Drosophila melanogaster NECAP-like protein CG9132 (CG9132)

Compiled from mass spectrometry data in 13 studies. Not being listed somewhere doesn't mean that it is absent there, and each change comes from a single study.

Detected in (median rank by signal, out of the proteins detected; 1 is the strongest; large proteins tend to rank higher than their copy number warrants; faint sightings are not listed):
head	no. 720 of 4600 (4 studies, 460 to 1100)
preblastoderm embryo extract	no. 920 of 2500 (1 study)
larva	no. 1700 of 5100 (2 studies, 1300 to 2100)
prepupa	no. 2100 of 6900 (1 study)
whole body	no. 1800 of 4900 (2 studies, 1700 to 1900)
S2R+ cells	no. 2100 of 4200 (1 study)
testis	no. 3200 of 5700 (1 study)

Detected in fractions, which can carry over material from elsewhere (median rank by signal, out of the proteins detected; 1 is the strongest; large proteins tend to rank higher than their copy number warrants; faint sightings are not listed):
brain, mitochondria	no. 470 of 2000 (1 study)
L2-4 cells, soluble nuclear extract	no. 780 of 3800 (1 study)
L2-4 cells, chromatin	no. 900 of 3400 (1 study)

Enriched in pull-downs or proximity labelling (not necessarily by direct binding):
NeutrAvidin pull-downs of biotinylated proteins from fat body of Drosophila melanogaster larvae 6 h after wing imaginal disc ablation; cytosolic V5-TurboID vs lacZ without TurboID: quantified only in cytosolic V5-TurboID (n=3)